**Lypd8l, EP1, Mus musculus**

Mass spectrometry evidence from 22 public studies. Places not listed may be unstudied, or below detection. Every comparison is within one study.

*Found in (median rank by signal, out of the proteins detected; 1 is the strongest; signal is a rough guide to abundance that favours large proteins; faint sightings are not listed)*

feces (Mus musculus with microbial community): rank 6 of 170 (1 study)
thoracic aorta: rank 200 of 7900 (1 study)
stomach: rank 660 of 8000 (2 studies, 610 to 710)
feces (microbial community with Mus musculus): rank 170 of 530 (2 studies, 160 to 180)
small intestine epithelium: rank 630 of 4900 (1 study)
aorta: rank 900 of 4400 (3 studies, 520 to 1800)
intestine: rank 1100 of 6000 (4 studies, 390 to 1800)
intestinal epithelial cells: rank 2600 of 7300 (1 study)
superior mesenteric artery: rank 1700 of 2400 (1 study)
proximal colon: rank 3200 of 5900 (1 study)
right ventricle: rank 3100 of 4900 (1 study)
heart: rank 3400 of 5300 (4 studies, 2000 to 3900)
colon: rank 4400 of 7500 (1 study)

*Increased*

smooth muscle Srf knockout vs Cre-negative control, in whole aorta of Srf-floxed mice treated with tamoxifen: 3.5x (n=6)
smooth muscle Srf knockout vs Cre-negative control, both infused with angiotensin II, in whole aorta of Srf-floxed mice treated with tamoxifen: 2.6x (n=6)
treated vs untreated, in distal colon of mice: 2.9x (n=8)
Rbm20 R636Q knock-in vs wild type, in NP-40 soluble fraction of left ventricles of 14-17 week old mice: 1.8x (n=6)
high-fat diet and L-NAME vs standard chow diet, in left ventricle of adult mice: 2.4x (n=5)
high-fat diet, L-NAME and chronic hypoxia vs standard chow diet, in left ventricle of adult mice: 5.7x (n=5)
chronic hypoxia added to high-fat diet and L-NAME vs high-fat diet and L-NAME alone, in left ventricle of adult mice: 2.2x (n=5)
high-fat diet, L-NAME and chronic hypoxia vs standard chow diet, in right ventricle of adult mice: 4.2x (n=4)
chronic hypoxia vs standard chow diet (normoxia), in right ventricle of adult mice: 2.6x (n=4)
chronic hypoxia added to high-fat diet and L-NAME vs high-fat diet and L-NAME alone, in right ventricle of adult mice: 2.5x (n=5)

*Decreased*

high-fat diet vs control diet, in faeces of mice: 2.7x (n=9)